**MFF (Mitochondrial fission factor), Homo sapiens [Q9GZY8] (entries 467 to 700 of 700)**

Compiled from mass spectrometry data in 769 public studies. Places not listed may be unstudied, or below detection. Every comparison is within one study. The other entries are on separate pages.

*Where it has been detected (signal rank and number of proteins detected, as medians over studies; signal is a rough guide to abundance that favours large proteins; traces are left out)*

• breast  #4100 of 7300 (1 study)
• U-937 cells  #3800 of 6100 (2 studies, 3600 to 4000)
• MCF7 and T47D cells  #4200 of 7400 (1 study)
• telencephalic organoids  #3700 of 5900 (1 study)
• renal proximal tubular epithelial cells  #4200 of 7500 (1 study)
• LNCaP AI cells  #4000 of 6700 (1 study)
• MV4-11 cells  #4000 of 6700 (5 studies, 1900 to 4700)
• naive T cells  #3600 of 5400 (1 study)
• T47D cells  #4100 of 6900 (1 study)
• hTERT RPE-1 cells  #4200 of 7100 (3 studies, 1300 to 4600)
• colorectal tumor  #3900 of 6100 (3 studies, 2000 to 3900)
• medulloblastoma tumor  #4500 of 8300 (1 study)
• UT-7 cells  #3800 of 5900 (1 study)
• colon organoids  #4300 of 7500 (1 study)
• SUM159PT cells  #3900 of 6200 (2 studies, 3100 to 4700)
• U2OS cells  #4300 of 7500 (8 studies, middle half 3400 to 4600)
• HEL92.1.7 cells  #3800 of 5800 (1 study)
• aortic smooth muscle cells  #3600 of 5300 (1 study)
• LM2 cells  #4300 of 7400 (1 study)
• GP2d cells  #4000 of 6200 (1 study)
• MM6 cells  #3900 of 5900 (1 study)
• iPSC-derived microglia  #4100 of 6700 (2 studies, 3700 to 4600)
• NCI-H660 cells  #4900 of 9500 (1 study)
• pluripotent stem cells  #3800 of 5600 (1 study)
• renal proximal tubular epithelial cells (Homo sapiens with BK polyomavirus)  #4400 of 7500 (1 study)
• colon cancer cells  #4000 of 6100 (1 study)
• synovial membrane  #4300 of 7000 (1 study)
• MEL202 R625G-DEG cells  #4600 of 7900 (1 study)
• THP-1 cells  #4000 of 6100 (7 studies, 1900 to 4400)
• iPSC-derived myoblasts  #3900 of 5700 (1 study)
• head and neck squamous cell carcinoma tumor  #5000 of 9200 (1 study)
• ME-1 cells  #4000 of 5800 (1 study)
• CD8+ CAR-T cells  #4200 of 6400 (1 study)
• giant cell tumor of bone cells  #4400 of 7000 (1 study)
• LNCaP cells  #4200 of 6400 (4 studies, 4100 to 5000)
• iPSC-derived astrocytes (Homo sapiens with JC polyomavirus)  #4600 of 7600 (1 study)
• iPSC-derived dopaminergic neurons  #4900 of 8800 (1 study)
• luminal progenitor cells  #4000 of 5800 (1 study)
• iPSC-derived neuronal cells  #4600 of 7600 (1 study)
• hippocampal graft (Homo sapiens with Mus musculus)  #4600 of 7600 (1 study)
• trophectoderm-like cells  #5000 of 8600 (1 study)
• Merkel cell carcinoma xenograft tumor (Homo sapiens with Mus musculus)  #5600 of 11000 (1 study)
• lymphoma cell lines  #5200 of 9100 (1 study)
• midbrain organoids  #4300 of 6300 (1 study)
• Hep3B2.1-7 cells  #4400 of 6600 (1 study)
• glioma stem cells  #4600 of 7000 (1 study)
• lung tumor  #4500 of 6600 (3 studies, 1600 to 4800)
• cultured breast cell line  #4700 of 6900 (1 study)
• K029A cells  #4500 of 6600 (1 study)
• embryoid bodies  #4800 of 7200 (1 study)
• transplanted colon organoids  #4700 of 6700 (1 study)
• THP-1 macrophages (Homo sapiens with Vaccinia virus)  #4900 of 7200 (1 study)
• fibroblasts (Homo sapiens with Murine respirovirus)  #5100 of 7300 (1 study)
• NALM-6 cells  #5700 of 8100 (1 study)

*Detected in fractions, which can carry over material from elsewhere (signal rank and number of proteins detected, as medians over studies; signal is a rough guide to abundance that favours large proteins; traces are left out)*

• HAP1 cells, mitochondria  #300 of 2700 (1 study)
• SHEP21N cells, membranes  #360 of 3200 (1 study)
• PC-3 cells, membranes  #540 of 4600 (1 study)
• lung adenocarcinoma cell lines, membranes  #380 of 2200 (1 study)
• HCT116 cells, mitochondria  #500 of 2700 (1 study)
• U2OS cells, mitochondria  #460 of 2100 (1 study)
• SK-N-BE(2)-C cells, plasma membrane  #720 of 4900 (1 study)
• HEK293T cells, extracellular vesicles  #530 of 2500 (1 study)
• retinal pigment epithelium, mitochondria-enriched fraction  #710 of 4100 (1 study)
• HEK293T cells, lysosomes  #580 of 2700 (1 study)
• NCI-H358 tumoroids, extracellular matrix extract  #570 of 2500 (1 study)
• MDA-MB-231 cells, membranes  #880 of 4300 (1 study)
• HCT116 cells, nucleus  #920 of 4700 (1 study)
• NLF cells, plasma membrane  #880 of 4300 (1 study)
• NB-EBC1 cells, plasma membrane  #970 of 5000 (1 study)
• fibroblasts, mitochondria  #680 of 2300 (1 study)
• HEK293 cells, mitochondria  #1000 of 5600 (4 studies, 370 to 1500)
• HEK293T cells, mitochondria  #750 of 2800 (2 studies, 740 to 760)
• neuroblastoma xenograft, plasma membrane  #950 of 4300 (1 study)
• glioblastoma cells, mitochondria-associated membranes  #1500 of 7500 (1 study)
• SH-SY5Y cells, plasma membrane  #1200 of 4600 (1 study)
• IMR-5 cells, plasma membrane  #1200 of 4500 (1 study)
• SK-N-AS cells, plasma membrane  #1200 of 4400 (1 study)
• cerebral cortex, microvessels  #1800 of 6100 (1 study)
• angular gyrus, sarkosyl-insoluble fraction  #2200 of 7500 (1 study)

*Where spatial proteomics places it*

• mitochondrion  NCI-H1568 cells, NCI-H1975 cells, NCI-H2009 cells, NCI-H727 cells, Flp-In 293 cells, MRC-5 cells, liver, HEK293 cells, SGBS adipocytes, iNeurons, A549 cells
• mitochondrial membrane  HCC827 cells, MCF7 cells, NCI-H322 cells, U251 cells

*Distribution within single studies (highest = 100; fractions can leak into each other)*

• hCMEC/D3 cells crude membranes 100, hCMEC/D3 cells plasma membrane 78, HBMEC/ciB cells crude membranes 39, HBMEC/ciB cells plasma membrane 38
• foreskin fibroblasts 100, induced pluripotent stem cells 61, embryoid bodies 43
• SKM-1 cells 100, KG-1a cells 87, SD-1 cells 77, HL-60 cells 74, down to SET-2 cells 26
• G-361 cells 100, SH-4 cells 96, SK-MEL-1 cells 93, SK-MEL-3 cells 81, down to A375 cells 44
• COR-L24 cells 100, SU.86.86 cells 91, TT cells 55, KYSE-270 cells 32
• CAL-33 cells 100, SK-N-AS cells 78, Jurkat cells 61, HEK293T cells 42
• RPE1 cells 100, U2OS cells 65, HCT116 cells 49, HEK293T cells 48
• HuH-6 cells 100, SNU-182 cells 31, HepG2 cells 30, SNU-387 cells 26, down to PH5CH hepatocytes 15
• NCI-H2030 cells 100, SK-MEL-2 cells 32, BLM cells 32, SK-MEL-147 cells 26, down to LPS141 cells 14
• SW1990 cells 100, AsPC-1 cells 86, PANC-1 cells 75, MIA PaCa-2 cells 60, down to HPAC cells 19
• Huh-6 cells 100, SNU-182 cells 31, HepG2 cells 30, SNU-387 cells 26, down to PH5CH-LTm cells 10
• fractions of HEK293T cells: REEP5-positive ER membrane vesicles 100, microsomes 50, whole 30
• fractions of MDA-MB-231 cells: motile vesicles 100, large extracellular vesicles 64, blebbisomes 57, small extracellular vesicles 18

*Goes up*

• Y-39983 ROCK inhibitor (1 µM, 48 h) vs vehicle control [human ARPE-19 retinal pigment epithelial cells]: 1.6-fold (n=3)
• BT-549 triple-negative breast cancer cells vs non-tumorigenic MCF-10A cells [human BT-549 breast cancer cells vs human MCF-10A breast epithelial cells]: 1.8-fold (n=9)
• cortical organoids (IDMA medium) vs undifferentiated iPSCs [10-week cortical organoids differentiated from human induced pluripotent stem cells vs human induced pluripotent stem cells (UCLiOO017-A-1 line)]: 2.1-fold (n=3)
• cortical organoids (BrainPhys medium) vs undifferentiated iPSCs [10-week cortical organoids differentiated from human induced pluripotent stem cells vs human induced pluripotent stem cells (UCLiOO017-A-1 line)]: 2-fold (n=3)
• conversion into adipocyte-like cells vs non-converted fibroblasts [normal human dermal fibroblasts cultured in vitro]: 9.6-fold (n=6)
• chronic heat stress 39 °C for 4 days vs 37 °C, wild type [human HEK293T cells]: 2.6-fold (n=3)
• chronic heat stress 39 °C for 1 day vs 37 °C, Hsp90α knockout [human HEK293T cells]: 1.6-fold (n=3)
• Inflachromene (5 days) vs untreated [proliferative early-passage human IMR90 lung fibroblasts]: 1.8-fold (n=3)
• induced hepatocytes vs iPSCs, both control [induced hepatocytes differentiated from human iPSCs in culture vs human induced pluripotent stem cells]: 1.5-fold (n=5)
• Ngn2-induced neurons (18 days) vs hiPSCs [human hiPSC-derived Ngn2-induced neurons vs human hiPSCs]: 3.6-fold (n=2)
• day 4 vs day 0 of neuronal differentiation [H9 human embryonic stem cells differentiating into induced neurons by NGN2 induction]: 1.4-fold (n=2)
• day 6 vs day 0 of neuronal differentiation [H9 human embryonic stem cells differentiating into induced neurons by NGN2 induction]: 1.4-fold (n=2)
• day 12 vs day 0 of neuronal differentiation [H9 human embryonic stem cells differentiating into induced neurons by NGN2 induction]: 1.8-fold (n=2)
• FAM134A/B/C, TEX264 and CCPG1 quintuple knockout vs wild type [day-12 induced neurons derived from human H9 embryonic stem cells]: 1.4-fold (n=3)
• 9 days of differentiation vs undifferentiated iPSCs [human iPSC-derived NGN2-induced glial-free excitatory neurons (igNeurons) differentiated from iPSCs]: 1.7-fold (n=3)
• day 40 neurons vs undifferentiated iPSCs [human iPSC-derived NGN2-induced glial-free excitatory neurons (igNeurons) differentiated from iPSCs]: 3.5-fold (n=3)
• day 21 of neuronal differentiation vs undifferentiated iPSCs [human KOLF2.1J iPSCs differentiated into neurons in culture]: 1.5-fold (n=5)
• day 28 of neuronal differentiation vs undifferentiated iPSCs [human KOLF2.1J iPSCs differentiated into neurons in culture]: 1.5-fold (n=5)
• day 7 of differentiation vs day 0 iPSCs [human Ff-I01 iPSCs differentiated into hepatocyte-like cells in 2D culture]: 1.4-fold (n=3)
• day 9 of differentiation vs day 0 iPSCs [human Ff-I01 iPSCs differentiated into hepatocyte-like cells in 2D culture]: 1.4-fold (n=3)
• day 11 of differentiation vs day 0 iPSCs [human Ff-I01 iPSCs differentiated into hepatocyte-like cells in 2D culture]: 2.4-fold (n=3)
• day 13 of differentiation vs day 0 iPSCs [human Ff-I01 iPSCs differentiated into hepatocyte-like cells in 2D culture]: 4-fold (n=3); this study has 2 more such comparisons
• PMA vs untreated, in SNORD98-inactivated cells [human K562 cells with SNORD98 gene inactivated]: 1.7-fold (n=4)
• ATP6V1E1 knockdown vs non-targeting control [lysosomes isolated by Lyso-IP from human K562 CRISPRi cells (total lysosomal extract)]: 2.6-fold (n=3)
• differentiation day 2 (48 h) vs proliferating myoblasts (day -1) [immortalized human KM155C25 skeletal muscle satellite cells]: 1.3-fold (n=3)
• differentiation day 3 (72 h) vs proliferating myoblasts (day -1) [immortalized human KM155C25 skeletal muscle satellite cells]: 1.4-fold (n=3)
• differentiation day 4 (96 h) vs proliferating myoblasts (day -1) [immortalized human KM155C25 skeletal muscle satellite cells]: 1.3-fold (n=3)
• lung tumor vs normal tumor-adjacent tissue [lung tissue of non-small cell lung cancer patients]: 1.6-fold (n=25)
• RMC-7977 (168 h) vs DMSO [human PANC-1 pancreatic cancer cells]: 1.6-fold (n=3)
• pancreatoblastoma vs normal [formalin-fixed paraffin-embedded pancreas tissue from people]: 1.6-fold (n=9)
• day 18 vs day 0 of neuronal induction, 2D culture [human ReNcell neural stem cells differentiated into neurons]: 1.9-fold (n=2)
• day 18 vs day 0 of neuronal induction, 3D culture [human ReNcell neural stem cells differentiated into neurons]: 1.7-fold (n=2)
• differentiated vs undifferentiated, wild type [human SH-SY5Y neuroblastoma cells]: 1.5-fold (n=3)
• heterozygous USP7 knockout vs wild type, differentiated [human SH-SY5Y neuroblastoma cells]: 2-fold (n=3)
• retinoic acid in 10% FBS for 6 days vs undifferentiated [human SH-SY5Y neuroblastoma cells]: 2.9-fold (n=3)
• retinoic acid then retinoic acid plus TPA in 10% FBS for 6 days vs undifferentiated [human SH-SY5Y neuroblastoma cells]: 1.7-fold (n=3)
• retinoic acid then retinoic acid plus TPA in 3% FBS for 6 days vs undifferentiated [human SH-SY5Y neuroblastoma cells]: 1.9-fold (n=3)
• differentiation for 10 days vs undifferentiated, wild type [human SH-SY5Y neuroblastoma cells]: 2.4-fold (n=3)
• PMA-differentiated M0 macrophages vs undifferentiated THP-1 monocytes [PMA-differentiated human THP-1 macrophages vs human THP-1 cells]: 2.4-fold (n=3)
• DON vs untreated [human U1 promonocytic cells latently infected with HIV-1]: 1.3-fold (n=3)
• temozolomide for 6 days vs untreated [human U251 glioblastoma cells under continuous temozolomide treatment]: 2-fold (n=5)
• temozolomide for 10 days vs untreated [human U251 glioblastoma cells under continuous temozolomide treatment]: 1.6-fold (n=5)
• reconditioning with whole blood vs decellularized [tissue-engineered human veins]: 1.6-fold (n=15)

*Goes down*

• PeS-9 (4 µM, 48 h) vs DMSO vehicle [human 22Rv1 prostate cancer cells]: 2.1-fold (n=3)
• 22Rv1 prostate cancer cells vs benign RWPE-1 cells, both in MEM [human 22Rv1 prostate cancer cells vs human RWPE-1 benign prostate epithelial cells]: 1.8-fold (n=3)
• CR-1-31-B (10 nM, 36 h) vs DMSO [human A375 melanoma cells]: 1.5-fold (n=4)
• prototypic OROV BeAn infection vs mock [brain organoids derived from human induced pluripotent stem cells]: 1.7-fold (n=3)
• novel reassortant OROV infection vs mock [brain organoids derived from human induced pluripotent stem cells]: 1.7-fold (n=3)
• embryoid bodies vs iPSCs [embryoid bodies differentiated from human hi12 iPSCs vs human hi12 induced pluripotent stem cells]: 1.4-fold (n=3)
• embryoid body differentiation vs undifferentiated stem cells [embryoid bodies differentiated from human H9 embryonic stem cells vs human H9 embryonic stem cells]: 1.4-fold (n=3)
• doxycycline-induced EWSR1-ERG knockdown vs untreated [human EW-3 Ewing sarcoma cells with doxycycline-inducible EWSR1-ERG shRNA]: 1.6-fold (n=3)
• Sendai virus (6 h) vs uninfected [human fibroblast cells]: 1.3-fold (n=2)
• Sendai virus (8 h) vs uninfected [human fibroblast cells]: 1.3-fold (n=2)
• MG132 vs untreated, in wild type [mitochondria isolated from human HEK293 cells]: 1.6-fold (n=3)
• DMAC1 knockout vs wild type [human HEK293T cells]: 1.6-fold (n=3)
• HNF4A DNA-binding domain deletion vs wild type, at day 16 [immature hepatocytes (day 16 of differentiation) derived from human embryonic stem cells]: 1.6-fold (n=4)
• PSTK knockout vs wild type, both treated with BSO [human HT-1080 cells]: 2-fold (n=5)
• iPSC 201B7 vs parental dermal fibroblasts [human induced pluripotent stem cells 201B7 vs human dermal fibroblasts HDF1388 in culture]: 2-fold (n=3)
• chronic BRAF-inhibitor resistant vs parental, both DMSO-treated [human K029A melanoma cells]: 2.1-fold (n=3)
• MALAT1 knockdown vs negative control [human LM3 hepatocellular carcinoma cells]: 1.6-fold (n=3)
• LNCaP prostate cancer cells vs benign RWPE-1 cells, both in MEM [human LNCaP prostate cancer cells vs human RWPE-1 benign prostate epithelial cells]: 2.4-fold (n=3)
• MDA-MB-231 triple-negative breast cancer cells vs non-tumorigenic MCF-10A cells [human MDA-MB-231 breast cancer cells vs human MCF-10A breast epithelial cells]: 2.1-fold (n=9)
• 100 nM crenolanib vs DMSO control [human MOLM-14 acute myeloid leukemia cells]: 2.2-fold (n=3)
• radioresistant OE33R vs parental radiosensitive OE33P [human OE33 oesophageal adenocarcinoma cells]: 1.6-fold (n=4)
• 500 nM decitabine vs untreated [human SKOV3-IP1 ovarian cancer cells]: 1.6-fold (n=3)
• Sertoli cell only syndrome vs obstructive azoospermia with normal spermatogenesis [formalin-fixed paraffin-embedded testis biopsies from men with azoospermia]: 1.8-fold (n=9)
• H2O2 (60 min) vs untreated [chromatin fraction of human U2OS cells]: quantified only in untreated (n=4)

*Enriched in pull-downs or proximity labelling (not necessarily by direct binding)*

• x-alk-TA probe with UV vs without UV [neutravidin pull-downs of clicked probe-labeled proteins from human epithelial cancer cells]: 5-fold (n=4)
• anti-PDZD8 immunoprecipitation vs no-antibody control [immunoprecipitates from DSP-crosslinked human HCT116 cells]: quantified only in PDZD8 IP (n=3)
• PLPBP co-immunoprecipitation vs control IgG [co-immunoprecipitations from human HEK293 cells]: quantified only in PLPBP IP (n=4)
• FLAG-TOM20 pull-down vs control pull-down [anti-FLAG pull-downs of mitochondria from human HEK293 Flp-In T-REx cells]: 7.7-fold (n=4)
• anti-SSBP1 antibody vs control IgG [antibody-guided proximity-labeling pull-downs from human HEK293T cells]: quantified only in SSBP1 antibody (n=3)
• anti-TOMM20 antibody vs control IgG [antibody-guided proximity-labeling pull-downs from human HEK293T cells]: 6-fold (n=3)
• active ARL5A (Q70L) bait vs BioID2 alone [NeutrAvidin pull-downs of biotinylated proteins from human HEK293T cells expressing mitochondria-targeted BioID2 fusions]: 3.8-fold (n=3)
• inactive ARL5A (T30N) bait vs BioID2 alone [NeutrAvidin pull-downs of biotinylated proteins from human HEK293T cells expressing mitochondria-targeted BioID2 fusions]: 4.2-fold (n=3)
• active ARL5B (Q70L) bait vs BioID2 alone [NeutrAvidin pull-downs of biotinylated proteins from human HEK293T cells expressing mitochondria-targeted BioID2 fusions]: 4.9-fold (n=3)
• TMEM192-3xHA vs TMEM192-2xFLAG IP, in TECPR2 mutant cells [lysosome immunoprecipitations from human 293T cells expressing tagged TMEM192]: quantified only in MUT HA LysoIP (n=4)
• TOMM22-FLAG pull-down vs empty vector pull-down, both after tBu-PhoX crosslinking [anti-FLAG pull-downs from mitochondria of human HEK293T cells]: 20-fold (n=5)
• AFG3L2-His pull-down vs cells without His-tagged bait [anti-His pull-downs from human HEK293T Flp-In T-REx cells after DSP cross-linking and digitonin lysis]: 2.8-fold (n=4)
• APEX2-ULK1-K46I vs APEX2 alone, both tethered to mitochondria [APEX2 proximity-labelling streptavidin pull-downs from human U2OS Flp-In T-REx cells expressing mitochondria-anchored FRB-FIS1]: 3.4-fold (n=3)

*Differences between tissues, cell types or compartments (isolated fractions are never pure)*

• membrane/organelle fraction vs cytosol, resting cells [Homo sapiens CD4+ T cells]: 8.3-fold higher (n=3)
• fibroblasts vs iPSCs [Homo sapiens]: 1.7-fold higher (n=3)
• HBMEC/ciB vs hCMEC/D3 plasma membrane [Homo sapiens plasma membrane]: 2-fold lower (n=3)
• nuclear fraction vs cytoplasmic fraction [Homo sapiens HEK293F cells]: 3-fold higher (n=4)
• microsomes vs cell lysate [human HEK293T cells expressing cleavable epitope-tagged REEP5]: 1.5-fold higher (n=3)
• HepG2 cells vs PH5CH hepatocytes [Homo sapiens]: 2-fold higher (n=3)
• HUVECs vs iPSCs [Homo sapiens]: 2.2-fold higher (n=3)
• liver sinusoidal endothelial cells vs hepatocytes [Homo sapiens]: 2.1-fold lower (n=3)
• MoVes vs small EVs [extracellular vesicles from human MDA-MB-231 breast cancer cells]: 5.6-fold higher (n=3)
• hSYN1::dTomato+ neurons vs SOX2::EGFP+ progenitors at day 40 [Homo sapiens]: 1.5-fold higher (n=3)
• hSYN1::dTomato+ neurons vs SOX2::EGFP+ progenitors at day 60 [Homo sapiens]: 1.4-fold higher (n=3)
• hSYN1::dTomato+ neurons vs SOX2::EGFP+ progenitors at day 90 [Homo sapiens]: 1.5-fold higher (n=3)
• SCC-25 cells vs HSC-6 cells [Homo sapiens]: 2-fold higher (n=3)

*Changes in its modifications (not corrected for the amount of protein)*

• K302 ubiquitylation (diGly remnant) (Q9GZY8): GCN2 knockout vs AAVS1 control, both treated with azacytidine (4 h) [human HAP1 cells]: 2.4-fold lower (n=3)
• K54 ubiquitylation (diGly remnant) (Q9GZY8): GCN2 knockout vs AAVS1 control, both treated with azacytidine (4 h) [human HAP1 cells]: 2.7-fold lower (n=3)
• S155 phosphorylation (Q9GZY8): hypoxia and glucose deprivation vs normoxia and glucose-replete [human 5637 bladder cancer cells]: 3.7-fold higher (n=3)
• S155 phosphorylation (Q9GZY8): HBSS starvation (1 h) vs fed DMEM [human A549 cells]: 2.9-fold higher (n=6)
• S155 phosphorylation (Q9GZY8): 10% serum (10 min) vs untreated [human BT-474 cells]: 2.4-fold lower (n=4)
• S155 phosphorylation (Q9GZY8): 10% serum (10 min) vs untreated [human HaCaT cells]: 1.6-fold lower (n=4)
• S155 phosphorylation (Q9GZY8): 10% serum (10 min) vs untreated [human HepG2 cells]: 3.1-fold lower (n=4)
• S155 phosphorylation (Q9GZY8): 10% serum (10 min) vs untreated [human ML-1 cells]: 2.2-fold lower (n=4)
• S155 phosphorylation (Q9GZY8): kinase-dead DYRK1A(K188R)-SFB vs wild-type DYRK1A-SFB overexpression [human RPE-1 retinal pigment epithelial cells]: 1.4-fold lower (n=4)
• S155 phosphorylation (Q9GZY8): LB-100 (4 µM, 12 h) vs untreated [human SW-480 colorectal adenocarcinoma cells]: 2.3-fold higher (n=4)
• S155 and/or S157 phosphorylation (Q9GZY8): Salmonella infection (30 min) vs uninfected [human HCT116 cells]: 2.8-fold higher (n=3)
• S155 and/or S157 phosphorylation (Q9GZY8): Salmonella infection for 2 h vs 30 min [human HCT116 cells]: 2.3-fold lower (n=3)
• S157 phosphorylation (Q9GZY8): hypoxia and glucose deprivation vs normoxia and glucose-replete [human 5637 bladder cancer cells]: 2.7-fold lower (n=3)
• S157 phosphorylation (Q9GZY8): CT45 siRNA vs control siRNA, untreated [human 59M ovarian cancer cells]: 1.7-fold lower (n=4)
• S157 phosphorylation (Q9GZY8): CT45 siRNA vs control siRNA, carboplatin [human 59M ovarian cancer cells]: 1.7-fold lower (n=4)
• S157 phosphorylation (Q9GZY8): MRTX1257 (24 h) vs DMSO [human NCI-H358 lung cancer cells]: 1.3-fold lower (n=4)
• S157 phosphorylation (Q9GZY8): 10% serum (10 min) vs untreated [human HaCaT cells]: 2-fold higher (n=4)
• S157 phosphorylation (Q9GZY8): cisplatin for 24 h vs untreated, V5 control cells [human OVCAR5 ovarian cancer cells]: 2.1-fold lower (n=4)
• S157 phosphorylation (Q9GZY8): cisplatin for 24 h vs untreated, V5-CT45 cells [human OVCAR5 ovarian cancer cells]: 2.9-fold lower (n=4)
• S157 phosphorylation (Q9GZY8): okadaic acid vs untreated [human retinal pigment epithelial cells]: 1.3-fold higher (n=3)
• S157 phosphorylation (Q9GZY8): 4 days vs 0 min of differentiation [human pluripotent stem cells differentiating into cerebral organoids]: 1.5-fold lower (n=4)
• S157 phosphorylation (Q9GZY8): 8 days vs 0 min of differentiation [human pluripotent stem cells differentiating into cerebral organoids]: 1.4-fold lower (n=4)
• S157 phosphorylation (Q9GZY8): LB-100 (4 µM, 12 h) vs untreated [human SW-480 colorectal adenocarcinoma cells]: 1.9-fold higher (n=4)
• S172 phosphorylation (Q9GZY8): 10% serum (10 min) vs untreated [human ML-1 cells]: 3.3-fold lower (n=4)
• S202 phosphorylation (Q9GZY8): 10% serum (10 min) vs untreated [human cardiac myocytes (HCM) in culture]: 3-fold higher (n=4)
• S202 phosphorylation (Q9GZY8): 10% serum (10 min) vs untreated [human ML-1 cells]: 2.4-fold higher (n=4)
• S234 phosphorylation (Q9GZY8): DYRK1B-SFB overexpression (doxycycline, 36 h) vs DYRK1B control line [human RPE1 epithelial cells]: 5.8-fold higher (n=2)
• S258 phosphorylation (Q9GZY8): vvDD-IL2 vaccinia virus infection vs mock [human PANC-1 pancreatic carcinoma cells]: 3.6-fold higher (n=4)
• S258 phosphorylation (Q9GZY8): DYRK1B-SFB overexpression (doxycycline, 36 h) vs DYRK1B control line [human RPE1 epithelial cells]: 2.6-fold higher (n=2)
• S263 phosphorylation (Q9GZY8): vvDD-IL2 vaccinia virus infection vs mock [human PANC-1 pancreatic carcinoma cells]: 6.3-fold higher (n=4)
• S95 phosphorylation (Q9GZY8): 10% serum (10 min) vs untreated [human HepG2 cells]: 9.1-fold lower (n=4)
• T115 phosphorylation (Q9GZY8): MRTX1257 (24 h) vs DMSO [human MIA PaCa-2 pancreatic cancer cells]: 2.1-fold lower (n=4)
• T115 phosphorylation (Q9GZY8): SCF (30 min) vs untreated [human skin-derived mast cells cultured from skin]: 2.1-fold higher (n=3)
• T115 phosphorylation (Q9GZY8): SCF (30 min) vs untreated [human skin-derived mast cells cultured from foreskin tissue]: 2.1-fold higher (n=3)
• T137 phosphorylation (Q9GZY8): HBSS starvation (1 h) vs fed DMEM [human A549 cells]: 2.1-fold lower (n=6)
• T137 phosphorylation (Q9GZY8): CRP-XL (10 µg/ml, 5 min) vs resting [washed blood platelets from healthy adult volunteers]: 2.6-fold higher (n=5)
• T137 phosphorylation (Q9GZY8): 4 days vs 0 min of differentiation [human pluripotent stem cells differentiating into cerebral organoids]: 1.7-fold lower (n=4)
• T137 phosphorylation (Q9GZY8): 10 µM ALGERNON (72 h) vs untreated [human U251 glioblastoma cells]: 1.5-fold higher (n=4)
• T138 phosphorylation (Q9GZY8): HBSS starvation (1 h) vs fed DMEM [human A549 cells]: 2.2-fold lower (n=6)
• T138 phosphorylation (Q9GZY8): 10% serum (10 min) vs untreated [human BT-474 cells]: 1.7-fold higher (n=4)
• T138 phosphorylation (Q9GZY8): 10% serum (10 min) vs untreated [human DLD-1 cells]: 2.6-fold higher (n=4)
• T138 phosphorylation (Q9GZY8): MRTX1257 (24 h) vs DMSO [human NCI-H358 lung cancer cells]: 1.6-fold lower (n=4)
• T138 phosphorylation (Q9GZY8): 10% serum (10 min) vs untreated [human HaCaT cells]: 72-fold higher (n=4)
• T138 phosphorylation (Q9GZY8): MRTX1257 (24 h) vs DMSO [human MIA PaCa-2 pancreatic cancer cells]: 1.5-fold lower (n=4)
• T138 phosphorylation (Q9GZY8): 10% serum (10 min) vs untreated [human ML-1 cells]: 2.6-fold higher (n=4)
• T138 phosphorylation (Q9GZY8): vvDD-IL2 vaccinia virus infection vs mock [human PANC-1 pancreatic carcinoma cells]: 1.5-fold higher (n=4)
• T138 phosphorylation (Q9GZY8): 4 days vs 0 min of differentiation [human pluripotent stem cells differentiating into cerebral organoids]: 2-fold lower (n=4)